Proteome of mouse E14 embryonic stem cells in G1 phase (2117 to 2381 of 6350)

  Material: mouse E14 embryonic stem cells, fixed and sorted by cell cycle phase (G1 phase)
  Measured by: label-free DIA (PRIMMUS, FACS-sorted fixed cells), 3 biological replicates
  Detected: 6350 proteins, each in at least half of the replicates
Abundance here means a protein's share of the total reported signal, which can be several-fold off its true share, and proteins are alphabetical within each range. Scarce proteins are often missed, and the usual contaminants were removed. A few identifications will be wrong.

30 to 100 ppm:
Gene name	Protein name
Aars2	Alanine--tRNA ligase, mitochondrial
Abi1	Abl interactor 1
Acaca	Acetyl-CoA carboxylase 1
Aen	Apoptosis-enhancing nuclease
Ago2	Protein argonaute-2
Ahcyl1	S-adenosylhomocysteine hydrolase-like protein 1
Aip	AH receptor-interacting protein
Akr1b8	Aldose reductase-related protein 2
Aldh16a1	Aldehyde dehydrogenase family 16 member A1
Ap1m1	AP-1 complex subunit mu-1
Apoe	Apolipoprotein E
Araf	Serine/threonine-protein kinase A-Raf
Arih1	E3 ubiquitin-protein ligase ARIH1
Arl3	ADP-ribosylation factor-like protein 3
Armc6	Armadillo repeat-containing protein 6
Atad1	Outer mitochondrial transmembrane helix translocase
Atl2	Atlastin-2
Atp1a3	Sodium/potassium-transporting ATPase subunit alpha-3
Atp1b3	Sodium/potassium-transporting ATPase subunit beta-3
Atp6v1c1	V-type proton ATPase subunit C 1
Atp6v1g1	V-type proton ATPase subunit G 1
Atxn2	Ataxin-2
Aurkb	Aurora kinase B
Bcar1	Breast cancer anti-estrogen resistance protein 1
Blmh	Bleomycin hydrolase
Bmi1	Polycomb complex protein BMI-1
Brd2	Bromodomain-containing protein 2
Bud23	18S rRNA (guanine-N(7))-methyltransferase
Ccdc43	Coiled-coil domain-containing protein 43
Ccnh	Cyclin-H
Ccs	Copper chaperone for superoxide dismutase
Cdipt	CDP-diacylglycerol--inositol 3-phosphatidyltransferase
Cenpe	Centromere-associated protein E
Cept1	Choline/ethanolaminephosphotransferase 1
Cfap20	Cilia- and flagella-associated protein 20
Chmp1a	Charged multivesicular body protein 1a
Cisd2	CDGSH iron-sulfur domain-containing protein 2
Cit	Citron Rho-interacting kinase
Ckap2	Cytoskeleton-associated protein 2
Clpb	Mitochondrial disaggregase
Cltb	Clathrin light chain B
Cnbp	CCHC-type zinc finger nucleic acid binding protein
Cnot9	CCR4-NOT transcription complex subunit 9
Cnpy2	Protein canopy homolog 2
Cobl	Protein cordon-bleu
Cops5	COP9 signalosome complex subunit 5
Cox7b	Cytochrome c oxidase subunit 7B, mitochondrial
Cpne3	Copine-3
Crkl	Crk-like protein
Crtap	Cartilage-associated protein
Csnk1d	Casein kinase I isoform delta
Csnk2a2	Casein kinase II subunit alpha'
Cstf2t	Cleavage stimulation factor subunit 2 tau variant
Ctdp1	RNA polymerase II subunit A C-terminal domain phosphatase
Ctdspl2	CTD small phosphatase-like protein 2
Cyfip1	Cytoplasmic FMR1-interacting protein 1
Cyp51a1	Lanosterol 14-alpha demethylase
Daxx	Death domain-associated protein 6
Dcaf1	DDB1- and CUL4-associated factor 1
Dda1	DET1- and DDB1-associated protein 1
Ddx41	Probable ATP-dependent RNA helicase DDX41
Ddx50	ATP-dependent RNA helicase DDX50
Ddx52	Probable ATP-dependent RNA helicase DDX52
Dhcr24	Delta(24)-sterol reductase
Dhodh	Dihydroorotate dehydrogenase (quinone), mitochondrial
Dnaaf10	Dynein axonemal assembly factor 10
Dnajc10	DnaJ homolog subfamily C member 10
Dohh	Deoxyhypusine hydroxylase
Dpm1	Dolichol-phosphate mannosyltransferase subunit 1
Dppa4	Developmental pluripotency-associated protein 4
Dynlrb1	Dynein light chain roadblock-type 1
E2f4	Transcription factor E2F4
Ei24	Etoposide-induced protein 2.4
Elavl2	ELAV-like protein 2
Elp2	Elongator complex protein 2
Ero1a	ERO1-like protein alpha
Esd	S-formylglutathione hydrolase
Esyt1	Extended synaptotagmin-1
Exoc4	Exocyst complex component 4
Exoc7	Exocyst complex component 7
Exosc9	Exosome complex component RRP45
Ezh2	Histone-lysine N-methyltransferase EZH2
Fam50a	Protein FAM50A
Fam98a	Protein FAM98A
Fbxo28	F-box only protein 28
Fdx1	Adrenodoxin, mitochondrial
Fermt2	Fermitin family homolog 2
Fnta	Protein farnesyltransferase/geranylgeranyltransferase type-1 subunit alpha
Ftsj1	tRNA (cytidine(32)/guanosine(34)-2'-O)-methyltransferase
Gcdh	Glutaryl-CoA dehydrogenase, mitochondrial
Gemin2	Gem-associated protein 2
Gins4	DNA replication complex GINS protein SLD5
Git1	ARF GTPase-activating protein GIT1
Glod4	Glyoxalase domain-containing protein 4
Gmppb	Mannose-1-phosphate guanylyltransferase catalytic subunit beta
Gnl1	Guanine nucleotide-binding protein-like 1
Gtf2f2	General transcription factor IIF subunit 2
Hgs	Hepatocyte growth factor-regulated tyrosine kinase substrate
Hip1	Huntingtin-interacting protein 1
Hkdc1	Hexokinase HKDC1
Hnrnpul1	Heterogeneous nuclear ribonucleoprotein U-like protein 1
Hsbp1	Heat shock factor-binding protein 1
Iars2	Isoleucine--tRNA ligase, mitochondrial
Incenp	Inner centromere protein
Ints10	Integrator complex subunit 10
Ints8	Integrator complex subunit 8
Iscu	Iron-sulfur cluster assembly enzyme ISCU
Jup	Junction plakoglobin
Klhdc4	Kelch domain-containing protein 4
Lama1	Laminin subunit alpha-1
Letm1	Mitochondrial proton/calcium exchanger protein
Lig3	DNA ligase 3
Lpcat1	Lysophosphatidylcholine acyltransferase 1
Lpcat3	Lysophospholipid acyltransferase 5
Lrrc75a	Leucine-rich repeat-containing protein 75A
Lsm14b	Protein LSM14 homolog B
Mad1l1	Mitotic spindle assembly checkpoint protein MAD1
Mark2	Serine/threonine-protein kinase MARK2
Mbtd1	MBT domain-containing protein 1
Mcam	Cell surface glycoprotein MUC18
Mga	MAX gene-associated protein
Mmut	Methylmalonyl-CoA mutase, mitochondrial
Morc1	MORC family CW-type zinc finger protein 1
Morc2a	ATPase MORC2A
Mrpl13	Large ribosomal subunit protein uL13m
Mrpl15	Large ribosomal subunit protein uL15m
Mrpl3	Large ribosomal subunit protein uL3m
Mrpl38	Large ribosomal subunit protein mL38
Mrpl4	Large ribosomal subunit protein uL4m
Mrpl47	Large ribosomal subunit protein uL29m
Mrpl55	Large ribosomal subunit protein mL55
Mrpl58	Large ribosomal subunit protein mL62
Mrps30	Large ribosomal subunit protein mL65
Mtcl1	Microtubule cross-linking factor 1
Mug1	Murinoglobulin-1
Naa30	N-alpha-acetyltransferase 30
Ncstn	Nicastrin
Ndufaf2	NADH dehydrogenase [ubiquinone] 1 alpha subcomplex assembly factor 2
Ndufb1	NADH dehydrogenase [ubiquinone] 1 beta subcomplex subunit 1
Ndufb7	NADH dehydrogenase [ubiquinone] 1 beta subcomplex subunit 7
Ndufs7	NADH dehydrogenase [ubiquinone] iron-sulfur protein 7, mitochondrial
Nelfe	Negative elongation factor E
Nid2	Nidogen-2
Nkrf	NF-kappa-B-repressing factor
Nln	Neurolysin, mitochondrial
Nmt2	Glycylpeptide N-tetradecanoyltransferase 2
Nol12	Nucleolar protein 12
Npl	N-acetylneuraminate lyase
Nr5a2	Nuclear receptor subfamily 5 group A member 2
Nrm	Nurim
Nsd1	Histone-lysine N-methyltransferase, H3 lysine-36 specific
Nucb1	Nucleobindin-1
Nucks1	Nuclear ubiquitous casein and cyclin-dependent kinase substrate 1
Nudt4	Diphosphoinositol polyphosphate phosphohydrolase 2
Nup188	Nucleoporin NUP188
Opa1	Dynamin-like GTPase OPA1, mitochondrial
Orc6	Origin recognition complex subunit 6
Ostf1	Osteoclast-stimulating factor 1
Pam16	Mitochondrial import inner membrane translocase subunit TIM16
Parg	Poly(ADP-ribose) glycohydrolase
Pawr	PRKC apoptosis WT1 regulator protein
Pcolce	Procollagen C-endopeptidase enhancer 1
Pdcd10	Programmed cell death protein 10
Pdcd2	Programmed cell death protein 2
Picalm	Phosphatidylinositol-binding clathrin assembly protein
Pitrm1	Presequence protease, mitochondrial
Plp2	Proteolipid protein 2
Plscr1	Phospholipid scramblase 1
Pmm2	Phosphomannomutase 2
Poglut2	Protein O-glucosyltransferase 2
Polr3f	DNA-directed RNA polymerase III subunit RPC6
Ppil3	Peptidyl-prolyl cis-trans isomerase-like 3
Ppm1a	Protein phosphatase 1A
Ppm1b	Protein phosphatase 1B
Ppp2r2d	Serine/threonine-protein phosphatase 2A 55 kDa regulatory subunit B delta isoform
Praf2	PRA1 family protein 2
Prc1	Protein regulator of cytokinesis 1
Prim2	DNA primase large subunit
Prkar2a	cAMP-dependent protein kinase type II-alpha regulatory subunit
Prkci	Protein kinase C iota type
Prp4k	Serine/threonine-protein kinase PRP4 homolog
Prx	Periaxin
Psme1	Proteasome activator complex subunit 1
Psme2	Proteasome activator complex subunit 2
Psme3ip1	PSME3-interacting protein
Ptrhd1	Putative peptidyl-tRNA hydrolase PTRHD1
Pum2	Pumilio homolog 2
Pwp1	Periodic tryptophan protein 1 homolog
Q9CWU4	UPF0690 protein C1orf52 homolog
Rab9a	Ras-related protein Rab-9A
Rabggta	Geranylgeranyl transferase type-2 subunit alpha
Racgap1	Rac GTPase-activating protein 1
Rad50	DNA repair protein RAD50
Rars2	Probable arginine--tRNA ligase, mitochondrial
Rbmx	RNA-binding motif protein, X chromosome
Rer1	Protein RER1
Rhox5	Homeobox protein Rhox5
Ric8a	Chaperone Ric-8A
Riok2	Serine/threonine-protein kinase RIO2
Rnaseh2a	Ribonuclease H2 subunit A
Rnf114	E3 ubiquitin-protein ligase RNF114
Rnf20	E3 ubiquitin-protein ligase BRE1A
Rnf213	E3 ubiquitin-protein ligase RNF213
RtcA	RNA 3'-terminal phosphate cyclase
Rtn3	Reticulon-3
Samd1	Sterile alpha motif domain-containing protein 1
Sars2	Serine--tRNA ligase, mitochondrial
Scamp3	Secretory carrier-associated membrane protein 3
Setdb1	Histone-lysine N-methyltransferase SETDB1
Sh2d3c	SH2 domain-containing protein 3C
Slc25a1	Tricarboxylate transport protein, mitochondrial
Slc25a33	Solute carrier family 25 member 33
Slc38a4	Sodium-coupled neutral amino acid transporter 4
Slc7a3	Cationic amino acid transporter 3
Smurf1	E3 ubiquitin-protein ligase SMURF1
Snx12	Sorting nexin-12
Spout1	28S rRNA (uridine-N(3))-methyltransferase
Src	Proto-oncogene tyrosine-protein kinase Src
Srfbp1	Serum response factor-binding protein 1
Srpra	Signal recognition particle receptor subunit alpha
Stag1	Cohesin subunit SA-1
Sugp1	SURP and G-patch domain-containing protein 1
Sun1	SUN domain-containing protein 1
Surf4	Surfeit locus protein 4
Swap70	Switch-associated protein 70
Syngr1	Synaptogyrin-1
Synpo	Synaptopodin
Taf5	Transcription initiation factor TFIID subunit 5
Tasor	Protein TASOR
Tbca	Tubulin-specific chaperone A
Tcp11l2	T-complex protein 11-like protein 2
Thoc6	THO complex subunit 6 homolog
Thoc7	THO complex subunit 7 homolog
Tiprl	TIP41-like protein
Tlk2	Serine/threonine-protein kinase tousled-like 2
Tm9sf4	Transmembrane 9 superfamily member 4
Tmed9	Transmembrane emp24 domain-containing protein 9
Tmx2	Thioredoxin-related transmembrane protein 2
Tnpo3	Transportin-3
Tp53bp1	TP53-binding protein 1
Trip10	Cdc42-interacting protein 4
Ttc27	Tetratricopeptide repeat protein 27
Tut1	Speckle targeted PIP5K1A-regulated poly(A) polymerase
Ube3a	Ubiquitin-protein ligase E3A
Ublcp1	Ubiquitin-like domain-containing CTD phosphatase 1
Ubxn7	UBX domain-containing protein 7
Ubxn8	UBX domain-containing protein 8
Usp4	Ubiquitin carboxyl-terminal hydrolase 4
Vps36	Vacuolar protein-sorting-associated protein 36
Vta1	Vacuolar protein sorting-associated protein VTA1 homolog
Vti1b	Vesicle transport through interaction with t-SNAREs homolog 1B
Wapl	Wings apart-like protein homolog
Wasl	Actin nucleation-promoting factor WASL
Wdr6	tRNA (34-2'-O)-methyltransferase regulator WDR6
Wdr62	WD repeat-containing protein 62
Wdr89	WD repeat-containing protein 89
Zdbf2	DBF4-type zinc finger-containing protein 2 homolog
Zmat2	Zinc finger matrin-type protein 2
Zmym2	Zinc finger MYM-type protein 2
Zmym4	Zinc finger MYM-type protein 4
Znf346	Zinc finger protein 346
Znf431	Zinc finger protein 431
Zng1	Zinc-regulated GTPase metalloprotein activator 1
Znhit6	Box C/D snoRNA protein 1
Zwint	Outer kinetochore KNL1 complex subunit ZWINT